Title: MOCS3 – Adenylyltransferase and sulfurtransferase MOCS3 in Arabidopsis thaliana

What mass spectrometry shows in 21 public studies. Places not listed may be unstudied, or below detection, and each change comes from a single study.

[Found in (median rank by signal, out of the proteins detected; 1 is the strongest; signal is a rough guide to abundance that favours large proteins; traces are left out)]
- cell suspension culture — #2200 of 4800 (1 study)
- root — #2600 of 6600 (5 studies, 2200 to 3200)
- seedling — #2600 of 5400 (7 studies, 2000 to 4000)
- cultured cells — #2600 of 5100 (2 studies, 1800 to 3300)
- whole plant — #3800 of 7700 (2 studies, 3400 to 4100)
- shoot — #3400 of 6100 (2 studies, 2800 to 4000)
- seed — #4500 of 7800 (1 study)

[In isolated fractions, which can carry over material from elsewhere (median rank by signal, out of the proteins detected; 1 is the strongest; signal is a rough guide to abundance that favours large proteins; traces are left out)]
- cell suspension culture, soluble fraction — #1600 of 6000 (1 study)

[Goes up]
- pNHP1 line vs wild type [leaves of 28-day-old Arabidopsis thaliana plants]: 1.9-fold (n=3)
- pNHP2 line vs wild type [leaves of 28-day-old Arabidopsis thaliana plants]: 2.1-fold (n=3)

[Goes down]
- carbon starvation vs control with carbon [Arabidopsis thaliana Col-0 plants]: 1.9-fold (n=4)
- carbon starvation vs control with carbon, in atg5 knockout [Arabidopsis thaliana plants]: 2.4-fold (n=4)
- carbon starvation vs control with carbon, in atg7 knockout [Arabidopsis thaliana plants]: 2.6-fold (n=4)
- carbon starvation vs control with carbon, in atg8 nine-gene mutant [Arabidopsis thaliana plants]: 2.7-fold (n=4)

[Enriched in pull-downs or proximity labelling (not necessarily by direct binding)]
- YFP-RH3 pull-down vs untransformed control, Pst DC3000 hrcC- inoculated [anti-GFP pull-downs from leaves of adult Arabidopsis thaliana plants inoculated with Pseudomonas syringae pv. tomato DC3000 hrcC-]: 3.5-fold (n=3)

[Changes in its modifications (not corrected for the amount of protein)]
- K317 ubiquitination (K-ε-GG) (Q9ZNW0): dexamethasone (10 µM, 6 h, VND7 induction) vs mock, in VND7-VP16-GR line [10-day-old Arabidopsis thaliana seedlings]: 1.6-fold lower (n=4)